## Copper exposure for three days versus untreated Cupriavidus metallidurans CH34 in mineral water

Cupriavidus metallidurans CH34 cells in filtered mineral water were exposed to a low concentration of copper ions or left untreated for three days. Copper at this level induces a viable-but-nonculturable state in this bacterium, and by around this time cells begin to regain the ability to form colonies. CH34 carries many plasmid-encoded metal resistance systems, including the cop genes for periplasmic copper detoxification.

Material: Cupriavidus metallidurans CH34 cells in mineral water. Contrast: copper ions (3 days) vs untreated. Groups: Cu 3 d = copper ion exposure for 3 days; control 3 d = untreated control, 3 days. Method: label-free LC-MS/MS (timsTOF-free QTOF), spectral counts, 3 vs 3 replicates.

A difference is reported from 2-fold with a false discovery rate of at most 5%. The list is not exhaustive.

Of 2428 proteins tested, 198 were higher and 134 lower in “Cu 3 d” than in “control 3 d”.

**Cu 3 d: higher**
ggt (Glutathione hydrolase proenzyme): 52×, 3/3 agree; thiC (Phosphomethylpyrimidine synthase): 46×, 3/3 agree; aceA (Isocitrase): 44×, 3/3 agree; Rmet_0802 (Putative ABC-type transporter glycine betaine/L-proline transporter, ATPase subunit, ATPase component: QAT family): 30×, 3/3 agree; ompP2 (Outer membrane protein (Porin involved in diffusion of small hydrophilic molecules)): 29×, 3/3 agree; Rmet_4575 (Acyl-CoA dehydrogenase-like protein): 24×, 3/3 agree; hoxX (Hydrogenase maturation factor hoxX): 23×, 3/3 agree; gstN (Glutathione s-transferase protein): 20×, 3/3 agree; hoxW (((NiFe) hydrogenase C-terminal protease)): 19×, 3/3 agree.
phaC3 (Poly-beta-hydroxybutyrate (PHB) polymerase / polyhydroxyalkanoic acid (PHA) synthase): 17×, 3/3 agree; oxc (Thiamine pyrophosphate enzyme-like TPP binding region): 16×, 3/3 agree; phaP (Phasin (PHA-granule associated protein)): 15×, 3/3 agree; silA (SilA, pump of the three components proton antiporter cation efflux system involved in silver, copper resistance): 14×, 3/3 agree; ftsZ (Cell division protein FtsZ): 13×, 3/3 agree; ispG (4-hydroxy-3-methylbut-2-en-1-yl diphosphate synthase (flavodoxin)): 12×, 3/3 agree; pilU (PilU, Type IV pilus twitching motility protein): 12×, 3/3 agree; hypD2 (Hydrogenase maturation factor): 12×, 3/3 agree; copI (Blue (Type 1) copper domain protein, CopI putative oxido-reductase protein involved in Cu(II)/Cu(I) resistance): 11×, 3/3 agree.
Rmet_1644 (Metallo-beta-lactamase-like protein): 11×, 3/3 agree; gstF (Glutathione s-transferase transmembrane protein): 11×, 3/3 agree; hmyB (Heavy metal cation tricomponent efflux, membrane fusion protein HmyB (CzcB-like)): 11×, 3/3 agree; Rmet_5989 (Cytochrome c, mono-and diheme variants): 11×, 3/3 agree; Rmet_1575 (Putative transporter fused subunits of ABC superfamily: ATP-binding components): 10×, 3/3 agree; pilB (Type IV pilus assembly protein PilB): 10×, 3/3 agree; Rmet_6080 (Uncharacterized protein): 10×, 3/3 agree; Rmet_0077 (Ferritin-like domain-containing protein): 9.6×, 3/3 agree; uspA4 (Universal stress protein, UspA family): 9.4×, 3/3 agree.
Rmet_3696 (Peptidase M20): 8.7×, 3/3 agree; rpmJ (Large ribosomal subunit protein bL36): 8.2×, 3/3 agree; cfa (Cyclopropane-fatty-acyl-phospholipid synthase): 8.2×, 3/3 agree; metE (5-methyltetrahydropteroyltriglutamate--homocysteine methyltransferase): 7.8×, 3/3 agree; Rmet_3470 (Enoyl-CoA hydratase/isomerase): 7.7×, 3/3 agree; pilC (Type IV pilus assembly protein PilC): 7.5×, 3/3 agree; Rmet_5788 (DSBA oxidoreductase): 7.4×, 3/3 agree; Rmet_3208 (Putative saccharopine dehydrogenase (NADP+,L-glutamate-forming)): 7.4×, 3/3 agree; gabD (Succinate-semialdehyde dehydrogenase): 7.3×, 3/3 agree.
Rmet_0664 (TPM_phosphatase domain-containing protein): 7.2×, 3/3 agree; exbB1 (Biopolymer transport exbB protein MotA/TolQ/ExbB proton channel): 7.1×, 3/3 agree; Rmet_6076 (Uncharacterized protein): 7×, 3/3 agree; Rmet_0952 (ABC-type transporter with twin-arginine translocation pathway signal, periplasmic component: HAAT family): 6.9×, 3/3 agree; gloB (Hydroxyacylglutathione hydrolase): 6.8×, 3/3 agree; bioB (Biotin synthase): 6.8×, 3/3 agree; Rmet_4872 (BON domain-containing protein): 6.8×, 3/3 agree; Rmet_0121 (Beta-lactamase-like protein): 6.8×, 3/3 agree; Rmet_2022 (Enoyl-CoA hydratase/isomerase): 6.7×, 3/3 agree.
Rmet_2727 (Putative glycosyl transferase, group 1): 6.6×, 3/3 agree; Rmet_1067 (Class I SAM-dependent methyltransferase): 6.4×, 3/3 agree; dnaB (Replicative DNA helicase): 6.3×, 3/3 agree; Rmet_0867 (GGDEF family protein): 6.1×, 3/3 agree; era (GTPase Era): 6×, 3/3 agree; Rmet_3902 (Putative short-chain dehydrogenase): 5.9×, 3/3 agree; cysN (Sulfate adenylyltransferase): 5.8×, 3/3 agree; pckG (Phosphoenolpyruvate carboxykinase): 5.7×, 3/3 agree; cbbP (Phosphoribulokinase): 5.7×, 3/3 agree.
Rmet_2547 (2OG-FeII_Oxy_3 domain-containing protein): 5.6×, 3/3 agree; thyA (Thymidylate synthase): 5.5×, 3/3 agree; copA1 (CopA multi-Cu(II) oxidase involved in Cu(II)/Cu(I) resistance): 5.4×, 3/3 agree; Rmet_0564 (DUF3141 domain-containing protein): 5.3×, 3/3 agree; rpsN (Small ribosomal subunit protein uS14): 5.3×, 3/3 agree; cbiA (Cobyrinic acid a,c-diamide synthase): 5.1×, 3/3 agree; gst (Glutathione S-transferase enzyme with thioredoxin-like domain protein): 4.9×, 3/3 agree; Rmet_0386 (3-hydroxyacyl-CoA dehydrogenase): 4.8×, 3/3 agree; phnW (2-aminoethylphosphonate--pyruvate transaminase): 4.8×, 3/3 agree.
Rmet_4745 (Short-chain dehydrogenase/reductase SDR): 4.8×, 3/3 agree; fadA (Acetyl-CoA C-acyltransferase): 4.7×, 3/3 agree; hmzS (Putative Signal transduction histidine kinase): 4.7×, 3/3 agree; Rmet_0896 (Transcription regulator protein): 4.7×, 3/3 agree; ftsK (DNA segregation ATPase ftsk/spoIIIE protein): 4.6×, 3/3 agree; rplV (Large ribosomal subunit protein uL22): 4.6×, 3/3 agree; cbbJ1 (Triosephosphate isomerase): 4.3×, 3/3 agree; Rmet_0109 (2-hydroxychromene-2-carboxylate isomerase): 4.1×, 3/3 agree; Rmet_1150 (TRAP dicarboxylate transporter, DctP subunit): 4.1×, 3/3 agree.
Rmet_4574 (Acyl-CoA dehydrogenase protein): 4×, 3/3 agree; acnB (Aconitate hydratase B): 4×, 3/3 agree; serC (Phosphoserine aminotransferase): 3.9×, 3/3 agree; hypB1 (HypB1 GTP hydrolase involved in nickel liganding into hydrogenases (CMGI-2)): 3.9×, 3/3 agree; Rmet_2490 (Putative citrate lyase beta subunit (CitE)): 3.9×, 3/3 agree; Rmet_5432 (Acetyl-CoA acetyltransferase): 3.9×, 3/3 agree; pilM (Type IV pilus assembly protein PilM): 3.8×, 3/3 agree; minE (Cell division topological specificity factor): 3.8×, 3/3 agree; aptA (Beta-alanine-pyruvate aminotransferase): 3.8×, 3/3 agree.
Rmet_5308 (zf-TFIIB domain-containing protein): 3.7×, 3/3 agree; Rmet_1851 (Short-chain dehydrogenase/reductase SDR): 3.7×, 3/3 agree; rpmB (Large ribosomal subunit protein bL28): 3.7×, 3/3 agree; Rmet_0465 (DNA-binding response regulator in two-component regulatory system with Rmet_0464): 3.7×, 3/3 agree; cbbT1 (Transketolase): 3.5×, 3/3 agree; katA (Catalase): 3.5×, 3/3 agree; Rmet_4162 (Response regulator, OmpR-family): 3.5×, 3/3 agree; rpmA (Large ribosomal subunit protein bL27): 3.5×, 3/3 agree; rpsD (Small ribosomal subunit protein uS4): 3.4×, 3/3 agree.
Rmet_1570 (DUF1993 domain-containing protein): 3.4×, 3/3 agree; copB1 (CopB outer membrane protein involved in Cu(II)/Cu(I) resistance): 3.4×, 3/3 agree; Rmet_4196 (2-hydroxychromene-2-carboxylate isomerase): 3.3×, 3/3 agree; rnk (Regulator of nucleoside diphosphate kinase): 3.3×, 3/3 agree; Rmet_2452 (Ferredoxin--NADP reductase 2): 3.2×, 3/3 agree; Rmet_3283 (ResB-like cytochrome c maturation protein): 3.2×, 3/3 agree; edd (Phosphogluconate dehydratase): 3.1×, 3/3 agree; rpsM (Small ribosomal subunit protein uS13): 3.1×, 3/3 agree; Rmet_3906 (SpoVR family protein): 3.1×, 3/3 agree.
accA (Acetyl-coenzyme A carboxylase carboxyl transferase subunit alpha): 3.1×, 3/3 agree; ispB (Octaprenyl diphosphate synthase): 3.1×, 3/3 agree; Rmet_2668 (AAA domain-containing protein): 3.1×, 3/3 agree; ydhD (Glutaredoxin): 3.1×, 3/3 agree; Rmet_0176 (Soluble lytic murein transglycosylase): 3.1×, 3/3 agree; Rmet_3665 (M20_dimer domain-containing protein): 3×, 3/3 agree; glmU (Bifunctional protein GlmU): 3×, 3/3 agree; Rmet_2948 (L-carnitine dehydratase/bile acid-inducible protein F): 2.9×, 3/3 agree; Rmet_0758 (Alkylhydroperoxidase AhpD core:Uncharacterized peroxidase-related protein): 2.9×, 3/3 agree.
bioA (Adenosylmethionine-8-amino-7-oxononanoate aminotransferase): 2.9×, 3/3 agree; Rmet_2966 (Response regulator containing an atypical phosphorylation pocket): 2.9×, 3/3 agree; rpsA (30S ribosomal protein S1): 2.9×, 3/3 agree; rplN (Large ribosomal subunit protein uL14): 2.9×, 3/3 agree; metK (S-adenosylmethionine synthase): 2.9×, 3/3 agree; Rmet_0385 (Acyl-CoA dehydrogenase): 2.9×, 3/3 agree; pilA (Type IV pilus structural subunit PilA): 2.8×, 3/3 agree; rplQ (Large ribosomal subunit protein bL17): 2.8×, 3/3 agree; der (GTPase Der): 2.7×, 3/3 agree.
rplX (Large ribosomal subunit protein uL24): 2.7×, 3/3 agree; rplW (Large ribosomal subunit protein uL23): 2.7×, 3/3 agree; rpsQ (Small ribosomal subunit protein uS17): 2.6×, 3/3 agree; ffh (Signal recognition particle protein): 2.6×, 3/3 agree; rplT (Large ribosomal subunit protein bL20): 2.6×, 3/3 agree; rpsO (Small ribosomal subunit protein uS15): 2.6×, 3/3 agree; nadC (Quinolinate phosphoribosyltransferase [decarboxylating]): 2.6×, 3/3 agree; rpsG (Small ribosomal subunit protein uS7): 2.6×, 3/3 agree; Rmet_0192 (Putative type-4 fimbrial biogenesis pilY1-related protein): 2.5×, 3/3 agree.
rplD (Large ribosomal subunit protein uL4): 2.5×, 3/3 agree; rplM (Large ribosomal subunit protein uL13): 2.5×, 3/3 agree; rplI (Large ribosomal subunit protein bL9): 2.4×, 3/3 agree; rpsJ (Small ribosomal subunit protein uS10): 2.4×, 3/3 agree; clpA (ATPase and specificity subunit of ClpA-ClpP ATP-dependent serine protease, chaperone activity): 2.4×, 3/3 agree; fbp2 (Fructose-1,6-bisphosphatase class 1 2): 2.4×, 3/3 agree; Rmet_0545 (Alcohol dehydrogenase, zinc-containing): 2.4×, 3/3 agree; rpsU1 (Small ribosomal subunit protein bS21A): 2.4×, 3/3 agree; gdhA (Glutamate dehydrogenase): 2.4×, 3/3 agree.
pgk1 (Phosphoglycerate kinase): 2.3×, 3/3 agree; murA (UDP-N-acetylglucosamine 1-carboxyvinyltransferase): 2.3×, 3/3 agree; rplE (Large ribosomal subunit protein uL5): 2.3×, 3/3 agree; rpsL (Small ribosomal subunit protein uS12): 2.3×, 3/3 agree; hslU (ATP-dependent protease ATPase subunit HslU): 2.3×, 3/3 agree; rplK (Large ribosomal subunit protein uL11): 2.3×, 3/3 agree; rpsH (Small ribosomal subunit protein uS8): 2.3×, 3/3 agree; nrdJ (Vitamin B12-dependent ribonucleotide reductase): 2.2×, 3/3 agree; rplB (Large ribosomal subunit protein uL2): 2.2×, 3/3 agree.
dsbD (Thiol:disulfide interchange protein DsbD): 2.2×, 3/3 agree; Rmet_1452 (Putative phosphoenolpyruvate synthase regulatory protein): 2.2×, 3/3 agree; hisC (Histidinol-phosphate aminotransferase): 2.2×, 3/3 agree; rplS (Large ribosomal subunit protein bL19): 2.2×, 3/3 agree; rpsF (Small ribosomal subunit protein bS6): 2.2×, 3/3 agree; puuC (Gamma-Glu-gamma-aminobutyraldehyde dehydrogenase, NAD(P)H-dependent): 2.2×, 3/3 agree; cbbG1 (Glyceraldehyde-3-phosphate dehydrogenase): 2.2×, 3/3 agree; Rmet_0372 (Import inner membrane translocase, subunit Tim44): 2.2×, 3/3 agree; rpoC (DNA-directed RNA polymerase subunit beta'): 2.2×, 3/3 agree.
leuC (3-isopropylmalate dehydratase large subunit): 2.2×, 3/3 agree; copC1 (CopC Copper resistance protein, ''E set domains'' superfamily CopC Cu(II) binding protein): 2.1×, 3/3 agree; rpsE (Small ribosomal subunit protein uS5): 2.1×, 3/3 agree; rplF (Large ribosomal subunit protein uL6): 2.1×, 3/3 agree; rpsR (Small ribosomal subunit protein bS18): 2.1×, 3/3 agree; Rmet_3905 (UPF0229 protein Rmet_3905): 2.1×, 3/3 agree; Rmet_2830 (AAA_23 domain-containing protein): 2.1×, 3/3 agree; nirS (Nitrite reductase (Cytochrome cd1) (Cytochrome oxidase) (Hydroxylamine reductase)): 2.1×, 3/3 agree; rpsC (Small ribosomal subunit protein uS3): 2.1×, 3/3 agree.
ilvD (Dihydroxy-acid dehydratase): 2.1×, 3/3 agree; Rmet_1873 (Putative amidase): 2.1×, 3/3 agree; Rmet_2513 (Aminotransferase family protein): 2.1×, 3/3 agree; Rmet_5124 (Phasin domain-containing protein): 2×, 3/3 agree; rpsI (Small ribosomal subunit protein uS9): 2×, 3/3 agree; pstS (Phosphate-binding protein PstS): 2×, 3/3 agree.

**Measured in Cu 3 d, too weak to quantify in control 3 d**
pilJ (Type IV pilus transmembrane protein PilJ): 3/3 replicates; pilL2 (Histidine kinase): 3/3 replicates; czcE (CzcE, involved in Cd(II), Zn(II), Co(II) resistance): 3/3 replicates; copH (CopH involved in Cu(II)/Cu(I) resistance (CzcE-like protein) up with Mn): 3/3 replicates; rpoX (Sigma 54 modulation protein, ribosome-associated): 3/3 replicates; Rmet_3153 (ABC-type branched-chain amino acid transport system, periplasmic component): 3/3 replicates; Rmet_4362 (ATP-grasp domain-containing protein): 3/3 replicates; copK (Copper resistance protein K): 3/3 replicates; agrR (DNA-binding response regulator in two-component regulatory system with AgrS): 3/3 replicates; Rmet_2155 (Cytochrome c family protein): 3/3 replicates; phaZ1 (Intracellular poly(3-hydroxybutyrate) depolymerase): 3/3 replicates; aldB (Aldehyde dehydrogenase 2 (ACDH-II)): 3/3 replicates.
pilH (Type IV pilus response regulator PilH): 3/3 replicates; Rmet_0853 (Serine/threonine protein phosphatase): 3/3 replicates; Rmet_0801 (Putative glycine betaine/carnitine/choline ABC transporter, permease component: QAT family): 3/3 replicates; pilI (Type IV pilus signal transduction protein PilI): 3/3 replicates; phnD (Phosphonate/organophosphate ester transporter subunit periplasmic binding component of ABC superfamily): 3/3 replicates; Rmet_5337 (Putative lipoprotein): 3/3 replicates; yhgF (Putative RNA-binding transcription accessory protein): 3/3 replicates; Rmet_3896 (Thiamine pyrophosphate(TPP)-requiring enzyme): 3/3 replicates; rpmC (Large ribosomal subunit protein uL29): 3/3 replicates; catA (Catechol 1,2-dioxygenase): 3/3 replicates; Rmet_3062 (Thioredoxin-like protein): 3/3 replicates; Rmet_0294 (Putative GTPase): 3/3 replicates.
Rmet_3368 (N-acetyltransferase domain-containing protein): 3/3 replicates; Rmet_5877 (Putative branched-chain amino acid ABC transporter, periplasmic component): 3/3 replicates; Rmet_4519 (Exonuclease/RNA metabolizing enzyme, metallo-beta-lactamase family): 3/3 replicates; Rmet_6262 (Alpha/beta hydrolase): 3/3 replicates; hmzR (Two component heavy metal response transcriptional DNA binding regulator, winged helix family): 3/3 replicates; hoxQ (HoxQ protein involved in nickel incorporation into hydrogenase-1 proteins(Belongs to CMGI-2)): 3/3 replicates.

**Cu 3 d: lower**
soxZ (Sulfur oxidation protein (SoxZ)): 21×, 3/3 agree; Rmet_0980 (Lipoprotein transmembrane): 18×, 3/3 agree; Rmet_5405 (DUF2092 domain-containing protein): 15×, 3/3 agree; Rmet_0147 (Peptidase family M48): 15×, 3/3 agree; Rmet_0137 (Copper chaperone PCu(A)C): 14×, 3/3 agree; grpE (Protein GrpE): 13×, 3/3 agree; Rmet_2954 (Uncharacterized YceI-like periplasmic protein): 12×, 3/3 agree; Rmet_2691 (AB hydrolase-1 domain-containing protein): 9.5×, 3/3 agree; coxS (Putative carbon monoxide dehydrogenase, 2Fe-2S iron-sulfur small subunit): 9.4×, 3/3 agree; Rmet_4572 (Putative GTP cyclohydrolase II): 8.7×, 3/3 agree; bcsG (Putative endoglucanase involved in cellulose biosynthesis): 8.3×, 3/3 agree; Rmet_3513 (ABC-type transporter, periplasmic component): 7.7×, 3/3 agree; Rmet_5062 (Hydroxyquinol 1,2-dioxygenase): 7.2×, 3/3 agree; Rmet_4006 (Uncharacterized protein): 7×, 3/3 agree; Rmet_5000 (DUF1254 domain-containing protein): 6.9×, 3/3 agree; Rmet_2752 (Tripartite ATP-independent C4-dicarboxylate transport system, DctQ subunit (Small permease component)): 6.8×, 3/3 agree; Rmet_0690 (Putative amino-acid-binding periplasmic abc transporter protein): 6.7×, 3/3 agree; mreC (Cell shape protein MreC): 6.4×, 3/3 agree; Rmet_2242 (Uncharacterized protein): 6.4×, 3/3 agree; erpA (Putative iron-sulfur cluster insertion protein ErpA): 6.3×, 3/3 agree; Rmet_1594 (DoxX family protein): 6.1×, 3/3 agree; Rmet_1868 (Peptidyl-prolyl cis-trans isomerase): 6.1×, 3/3 agree; Rmet_0218 (ABC-type transporter, periplasmic component: HAAT family): 6.1×, 3/3 agree; Rmet_0339 (Monooxygenase, FAD-binding:FAD dependent oxidoreductase): 6×, 3/3 agree; Rmet_5012 (Cupin_2 domain-containing protein): 5.9×, 3/3 agree.
Rmet_5664 (DUF3761 domain-containing protein): 5.7×, 3/3 agree; Rmet_1777 (Putative Na/Pi cotransporter II-related): 5.7×, 3/3 agree; Rmet_5354 (DUF3300 domain-containing protein): 5.6×, 3/3 agree; Rmet_1696 (DUF2950 domain-containing protein): 5.5×, 3/3 agree; Rmet_5070 (O-methyltransferase, family 2): 5.4×, 3/3 agree; lapB (Lipopolysaccharide assembly protein B): 5.3×, 3/3 agree; rbn (UPF0761 membrane protein Rmet_1131): 5.3×, 3/3 agree; rseA (Anti-sigma factor, negative regulator of sigma24 activity): 5.1×, 3/3 agree; ldh (L-Lactate dehydrogenase): 5×, 3/3 agree; Rmet_2342 (Putative AAA ATPase, central region): 5×, 3/3 agree; gdhB (Glutamate dehydrogenase): 4.9×, 3/3 agree; Rmet_1706 (Surface antigen domain-containing protein): 4.7×, 3/3 agree; bugT (Extra-cytoplasmic solute receptor): 4.6×, 3/3 agree; Rmet_3611 (CHAD domain-containing protein): 4.6×, 3/3 agree; Rmet_4756 (17kDa_Anti_2 domain-containing protein): 4.5×, 3/3 agree; Rmet_3471 (Uncharacterized protein): 4.4×, 3/3 agree; Rmet_1704 (Gly-zipper_YMGG domain-containing protein): 4.3×, 3/3 agree; Rmet_4870 (Glutamate carboxypeptidase, metallopeptidase): 4.3×, 3/3 agree; Rmet_1418 (Regulator RcnB of Ni and Co efflux): 4.3×, 3/3 agree; Rmet_3219 (Carbohydrate-binding family V/XII): 4.2×, 3/3 agree; ampC (Beta-lactamase): 4.2×, 3/3 agree; lptA (Lipopolysaccharide export system protein LptA): 4.1×, 3/3 agree; Rmet_5352 (Uncharacterized protein): 4.1×, 3/3 agree; sco2 (Cytochrome oxidase assembly protein, Sco1/SenC family): 4×, 3/3 agree; rhsA (Rhs-related transmembrane protein): 4×, 3/3 agree.
fdhA (Formate dehydrogenase alpha subunit (Fe4S4 domain)): 3.8×, 3/3 agree; Rmet_2248 (Uncharacterized protein): 3.8×, 3/3 agree; Rmet_3976 (ABC-type branched-chain amino acid transport systems, livK-like periplasmic component): 3.7×, 3/3 agree; Rmet_1183 (Conserved hypothetical signal peptide protein): 3.7×, 3/3 agree; pilF (Type IV pilus biogenesis protein PilF): 3.6×, 3/3 agree; Rmet_4586 (DUF3108 domain-containing protein): 3.5×, 3/3 agree; Rmet_4782 (Putative aldo/keto reductase, oxydireductase): 3.5×, 3/3 agree; ttg2 (Putative toluene tolerance family protein): 3.5×, 3/3 agree; yidC (Membrane protein insertase YidC): 3.3×, 3/3 agree; Rmet_0095 (DUF1840 domain-containing protein): 3.3×, 3/3 agree; putA (Bifunctional protein PutA): 3.2×, 3/3 agree; Rmet_4747 (CREA signal peptide protein): 3.2×, 3/3 agree; Rmet_1595 (DUF4136 domain-containing protein): 3.2×, 3/3 agree; dat (D-amino-acid transaminase, aminotransferase class IV ( D-alanine transaminase)): 3.1×, 3/3 agree; arp3 (Ankyrin repeat protein (ANK)): 3.1×, 3/3 agree; metQ (DL-methionine transporter subunit periplasmic-binding component of ABC superfamily): 3.1×, 3/3 agree; Rmet_5623 (Peptidyl-prolyl cis-trans isomerase): 3.1×, 3/3 agree; Rmet_4200 (Lipoprotein): 3×, 3/3 agree; Rmet_5584 (Transmembrane protein): 3×, 3/3 agree; gltP2 (Dicarboxylate/amino acid:cation (Na+ or H+) symporter, DAACS family): 3×, 3/3 agree; Rmet_4357 (Transcriptional regulator, HTH GntR): 3×, 3/3 agree; Rmet_0687 (Probable lipoprotein transmembrane putative exported protein): 3×, 3/3 agree; iorA (Isoquinoline 1-oxidoreductase subunit alpha): 3×, 3/3 agree; glcF (Glycolate oxidase iron-sulfur subunit): 3×, 3/3 agree; Rmet_4935 (Putative H-NS histon-like DNA-binding protein): 2.9×, 3/3 agree.
cobU (Bifunctional adenosylcobalamin biosynthesis protein): 2.9×, 3/3 agree; Rmet_2373 (Uncharacterized protein): 2.8×, 3/3 agree; Rmet_1695 (DUF3300 domain-containing protein): 2.8×, 3/3 agree; Rmet_3380 (Ca2+ sensor (EF-Hand superfamily)): 2.8×, 3/3 agree; glcE (Glycolate oxidase FAD binding subunit): 2.8×, 3/3 agree; livK1 (Leucine/isoleucine/valine transporter subunit, periplasmic-binding component of ABC superfamily): 2.8×, 3/3 agree; Rmet_0819 (Putative acyl-CoA transferase/carnitine dehydratase): 2.7×, 3/3 agree; ttg2D (ABC-type transporter, auxilary periplasmic component involved in toluene tolerance): 2.7×, 3/3 agree; glnG (DNA-binding transcriptional regulator NtrC): 2.7×, 3/3 agree; Rmet_3946 (DUF3300 domain-containing protein): 2.7×, 3/3 agree; pdhA (Pyruvate dehydrogenase E1 component subunit alpha): 2.6×, 3/3 agree; Rmet_1971 (Uncharacterized protein): 2.6×, 3/3 agree; Rmet_2626 (DUF2782 domain-containing protein): 2.6×, 3/3 agree; Rmet_1705 (DUF5666 domain-containing protein): 2.5×, 3/3 agree; Rmet_1600 (NAD(P)/FAD-dependent oxidoreductase): 2.5×, 3/3 agree; Rmet_1640 (ABC-type transporter, periplasmic component possible urea/short-chain amide ABC transporter up with Au): 2.5×, 3/3 agree; ribD (Riboflavin biosynthesis protein RibD): 2.5×, 3/3 agree; Rmet_2243 (Uncharacterized protein): 2.5×, 3/3 agree; patR (Transcriptional regulatory protein with helix-turn-helix motif, Fis-type (Belongs to CMGI-2)): 2.5×, 3/3 agree; Rmet_1707 (PPK2 domain-containing protein): 2.5×, 3/3 agree; yceI (Polyprenyl-pyrophosphate binding protein): 2.5×, 3/3 agree; sodC (Superoxide dismutase): 2.5×, 3/3 agree; Rmet_2770 (Putative lipoprotein): 2.5×, 3/3 agree; Rmet_0177 (Putative NAD-dependent epimerase/dehydratase): 2.4×, 3/3 agree; Rmet_0920 (ABC-type transporter, periplasmic component: HAAT family): 2.4×, 3/3 agree.
betA2 (Choline dehydrogenase, a flavoprotein): 2.3×, 3/3 agree; Rmet_2985 (Putative barstar (Ribonuclease inhibitor)): 2.3×, 3/3 agree; ptxB (Phosphite transport system-binding protein ptxB): 2.3×, 3/3 agree; pal (Peptidoglycan-associated protein): 2.3×, 3/3 agree; Rmet_1958 (OsmC-like protein): 2.3×, 3/3 agree; ppiA (Peptidyl-prolyl cis-trans isomerase): 2.3×, 3/3 agree; Rmet_4890 (M20_dimer domain-containing protein): 2.3×, 3/3 agree; Rmet_6090 (Histone-like bacterial DNA-binding protein (Bph2)): 2.2×, 3/3 agree; nit (Nitrilase): 2.2×, 3/3 agree; Rmet_2713 (Putative heat shock protein (HslJ-like)): 2.2×, 3/3 agree; Rmet_4898 (Putative patatin-like phospholipase): 2.2×, 3/3 agree; dsbA (Thiol:disulfide interchange protein): 2.2×, 3/3 agree; Rmet_3951 (DUF748 domain-containing protein): 2.2×, 3/3 agree; nirN (Nitrite reductase (NO-forming)): 2.2×, 3/3 agree; bcp (Thioredoxin peroxidase): 2.2×, 3/3 agree; csp (Cold-shock DNA-binding protein family): 2.2×, 3/3 agree; Rmet_2540 (ABC-type transporter, periplasmic component, probable glutamate and aspartate transporter): 2.1×, 3/3 agree; petA (Ubiquinol-cytochrome c reductase iron-sulfur subunit): 2.1×, 3/3 agree; Rmet_1209 (ABC transporter-related protein): 2.1×, 3/3 agree; tctC (Periplasmic tricarboxylate binding receptor (TctC)): 2.1×, 3/3 agree; dfp (Coenzyme A biosynthesis bifunctional protein CoaBC): 2.1×, 3/3 agree; glpQ (Putative glycerophosphoryl diester phosphodiesterase, periplasmic protein): 2.1×, 3/3 agree; moeA (Molybdopterin molybdenumtransferase): 2.1×, 3/3 agree; Rmet_5558 (Histone-like DNA-binding protein): 2×, 3/3 agree.

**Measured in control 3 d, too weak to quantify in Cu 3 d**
Rmet_2016 (Uncharacterized protein): 3/3 replicates; paaK (Phenylacetate--CoA ligase): 3/3 replicates; Rmet_0214 (Long-chain-fatty-acid--CoA ligase (Long-chain acyl-CoA synthetase)): 3/3 replicates; Rmet_5933 (DUF3047 domain-containing protein): 3/3 replicates; Rmet_3424 (Cytochrome c551/c552 h16_A3570): 3/3 replicates; Rmet_5355 (DUF2950 domain-containing protein): 3/3 replicates; Rmet_5406 (Uncharacterized protein): 3/3 replicates; mmfD (Secreted protein (Tn6048)): 3/3 replicates; cysP (Sulfate transporter subunit periplasmic-binding component of ABC superfamily): 3/3 replicates; Rmet_1709 (AI-2E family transporter): 3/3 replicates.

Periplasmic copper-resistance proteins are induced. CopK, CopH and the sigma-54 modulation protein RpoX are detected only with copper, and CopI, the efflux component HmyB and SilA are raised. Glutathione-related enzymes (glutathione hydrolase, GstN, GstF) rise along with the cell-division protein FtsZ and the replicative helicase DnaB, and ribosomal proteins as a group shift upward. These changes fit cells preparing to resume growth.